== Endogenous peptides in human jejunum biopsies taken before total gastrectomy ==

Jejunum biopsies were collected during total gastrectomy surgery, before the jejunum was joined to the oesophagus. Large proteins were precipitated away so that the analysis captures small endogenous peptides, including hormones made by enteroendocrine cells, together with fragments of larger proteins. Peptides were identified intact, without enzymatic digestion, so each entry reflects naturally occurring peptides from that gene.

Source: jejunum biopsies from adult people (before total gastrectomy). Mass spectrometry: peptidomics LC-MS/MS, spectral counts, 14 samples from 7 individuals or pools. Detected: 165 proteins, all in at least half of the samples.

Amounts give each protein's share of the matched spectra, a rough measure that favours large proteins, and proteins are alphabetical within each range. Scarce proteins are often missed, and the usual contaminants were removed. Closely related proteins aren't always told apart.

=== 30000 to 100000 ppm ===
ALB (Albumin); CCK (Cholecystokinin); FABP1 (Fatty acid-binding protein, liver); H3-3A (Histone H3.3); H4C1 (Histone H4); HBA1 (Hemoglobin subunit alpha); HBB (Hemoglobin subunit beta); TMSB4X (Thymosin beta-4); VIM (Vimentin).

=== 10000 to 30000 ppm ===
ACTB (Actin, cytoplasmic 1); CHGA (Chromogranin-A); CHGB (Secretogranin-1); GIP (Gastric inhibitory polypeptide); GSTA1 (Glutathione S-transferase A1); KRT18 (Keratin, type I cytoskeletal 18); KRT8 (Keratin, type II cytoskeletal 8); MLN (Promotilin); RNASET2 (Ribonuclease T2); TAGLN (Transgelin).

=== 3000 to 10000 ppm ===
ACE2 (Angiotensin-converting enzyme 2); ADIRF (Adipogenesis regulatory factor); AHSG (Alpha-2-HS-glycoprotein); AKR1A1 (Aldo-keto reductase family 1 member A1); AKR1B10 (Aldo-keto reductase family 1 member B10); ALDOB (Fructose-bisphosphate aldolase B); APOA1 (Apolipoprotein A-I); APOA2 (Apolipoprotein A-II); APOB (Apolipoprotein B-100); ATP5F1B (ATP synthase F(1) complex subunit beta, mitochondrial); ATP5MK (ATP synthase F(0) complex subunit k, mitochondrial).
CA1 (Carbonic anhydrase 1); CBR1 (Carbonyl reductase [NADPH] 1); CFL1 (Cofilin-1); COX7C (Cytochrome c oxidase subunit 7C, mitochondrial); COX8A (Cytochrome c oxidase subunit 8A, mitochondrial); CRIP1 (Cysteine-rich protein 1); CTSD (Cathepsin D); CTSZ (Cathepsin Z); DEFA6 (Defensin-6); EIF5A (Eukaryotic translation initiation factor 5A-1); FABP2 (Fatty acid-binding protein, intestinal).
FGA (Fibrinogen alpha chain); FGB (Fibrinogen beta chain); GAPDH (Glyceraldehyde-3-phosphate dehydrogenase); GGH (Gamma-glutamyl hydrolase); GLB1 (Beta-galactosidase); GSTA2 (Glutathione S-transferase A2); H2BC26 (Histone H2B type 3-B); HADHA (Trifunctional enzyme subunit alpha, mitochondrial); HADHB (Trifunctional enzyme subunit beta, mitochondrial); HSPA5 (Endoplasmic reticulum chaperone BiP); HSPD1 (60 kDa heat shock protein, mitochondrial).
KRT20 (Keratin, type I cytoskeletal 20); MAN2B1 (Lysosomal alpha-mannosidase); MT-CO2 (Cytochrome c oxidase subunit 2); OTC (Ornithine transcarbamylase, mitochondrial); PEPD (Xaa-Pro dipeptidase); PRDX1 (Peroxiredoxin-1); PTMA (Prothymosin alpha); RBP2 (Retinol-binding protein 2); RNASE3 (Eosinophil cationic protein); RPL13 (Large ribosomal subunit protein eL13); RPS20 (Small ribosomal subunit protein uS10).
S100A10 (Protein S100-A10); S100A6 (Protein S100-A6); SERPINA1 (Alpha-1-antitrypsin); SST (Somatostatin); SULT1B1 (Sulfotransferase 1B1); TAC1 (Protachykinin-1); TAGLN2 (Transgelin-2); TMSB10 (Thymosin beta-10); TPD52 (Tumor protein D52); TXN (Thioredoxin); VIL1 (Villin-1).

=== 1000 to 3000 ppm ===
ACAT1 (Acetyl-CoA acetyltransferase, mitochondrial); ACTG1 (Actin, cytoplasmic 2); AGMAT (Guanidino acid hydrolase, mitochondrial); AKR1B1 (Aldo-keto reductase family 1 member B1); AKR1C3 (Aldo-keto reductase family 1 member C3); APOC1 (Apolipoprotein C-I); ATP5ME (ATP synthase F(0) complex subunit e, mitochondrial); BDH2 (Dehydrogenase/reductase SDR family member 6); CLC (Galectin-10); CMA1 (Chymase); COX5B (Cytochrome c oxidase subunit 5B, mitochondrial); COX6C (Cytochrome c oxidase subunit 6C); COX7A2 (Cytochrome c oxidase subunit 7A2, mitochondrial); CTSC (Dipeptidyl peptidase 1); DEFA5 (Defensin alpha 5); DES (Desmin); DHRS11 (Dehydrogenase/reductase SDR family member 11); EIF4H (Eukaryotic translation initiation factor 4H); ETFA (Electron transfer flavoprotein subunit alpha, mitochondrial).
GPNMB (Transmembrane glycoprotein NMB); GSTP1 (Glutathione S-transferase P); H1-4 (Histone H1.4); H2AZ1 (Histone H2A.Z); H2AZ2 (Histone H2A.V); H2BC11 (Histone H2B type 1-J); HEBP1 (Heme-binding protein 1); HSPE1 (10 kDa heat shock protein, mitochondrial); LIPA (Lysosomal acid lipase/cholesteryl ester hydrolase); MAP4 (Microtubule-associated protein 4); MME (Neprilysin); MUC13 (Mucin-13); NDUFA1 (NADH dehydrogenase [ubiquinone] 1 alpha subcomplex subunit 1); NDUFA4 (Cytochrome c oxidase subunit NDUFA4); NTS (Neurotensin/neuromedin N); OAT (Ornithine aminotransferase, mitochondrial); P0DOX5 (Immunoglobulin gamma-1 heavy chain); PCBP1 (Poly(rC)-binding protein 1); PCSK1N (ProSAAS).
PFN1 (Profilin-1); PGK1 (Phosphoglycerate kinase 1); PLS1 (Plastin-1); PPIA (Peptidyl-prolyl cis-trans isomerase A); PRDX2 (Peroxiredoxin-2); PSMB9 (Proteasome subunit beta type-9); PSME1 (Proteasome activator complex subunit 1); PTBP1 (Polypyrimidine tract-binding protein 1); RHOA (Transforming protein RhoA); RPL30 (Large ribosomal subunit protein eL30); RPL31 (Large ribosomal subunit protein eL31); RPS11 (Small ribosomal subunit protein uS17); RPS19 (Small ribosomal subunit protein eS19); RPS23 (Small ribosomal subunit protein uS12); S100A4 (Protein S100-A4); SLC25A5 (ADP/ATP translocase 2); SUCLG1 (Succinate--CoA ligase [ADP/GDP-forming] subunit alpha, mitochondrial); SULT1A1 (Sulfotransferase 1A1); TKT (Transketolase).
UBA52 (Ubiquitin-ribosomal protein eL40 fusion protein); UQCRQ (Cytochrome b-c1 complex subunit 8); VDAC1 (Non-selective voltage-gated ion channel VDAC1); VIP (VIP peptides).

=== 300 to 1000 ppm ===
APOA4 (Apolipoprotein A-IV); ARPC3 (Actin-related protein 2/3 complex subunit 3); ARPC4 (Actin-related protein 2/3 complex subunit 4); BLVRB (Flavin reductase (NADPH)); C3 (Complement C3); C4A (Complement C4-A); CDC42 (Cell division control protein 42 homolog); DSG2 (Desmoglein-2); EIF2S2 (Eukaryotic translation initiation factor 2 subunit 2); ESD (S-formylglutathione hydrolase); FKBP1A (Peptidyl-prolyl cis-trans isomerase FKBP1A); GCG (Pro-glucagon); GLRX (Glutaredoxin-1); H1-2 (Histone H1.2); HSP90AB1 (Heat shock protein HSP 90-beta); LDHA (L-lactate dehydrogenase A chain); LGALS3 (Galectin-3); MAN2B2 (Epididymis-specific alpha-mannosidase); MAOB (Amine oxidase [flavin-containing] B); NDUFB3 (NADH dehydrogenase [ubiquinone] 1 beta subcomplex subunit 3); PCMT1 (Protein-L-isoaspartate(D-aspartate) O-methyltransferase); PEBP1 (Phosphatidylethanolamine-binding protein 1); PPT1 (Palmitoyl-protein thioesterase 1); RAC1 (Ras-related C3 botulinum toxin substrate 1); RPL23 (Large ribosomal subunit protein uL14); SCG2 (Secretogranin-2); SCP2 (Sterol carrier protein 2); SERPINB1 (Leukocyte elastase inhibitor); TKFC (Triokinase/FMN cyclase).
TOMM6 (Mitochondrial import receptor subunit TOM6 homolog).

The enterocyte fatty-acid-binding protein FABP1 sits at the top, alongside hormones typical of the proximal small intestine: cholecystokinin, GIP, motilin and somatostatin, with chromogranin A and secretogranin-1 from the secretory granules of enteroendocrine cells. Hemoglobin, albumin and fibrinogen peptides come from blood retained in the tissue. Values are each gene's share of all peptide spectra in the sample, not amounts. Because this is a peptide extract, the ranking reflects how many peptide fragments each gene yields rather than the abundance of the intact protein. The 14 replicates come from only 7 individuals, so they include repeat biopsies from the same people.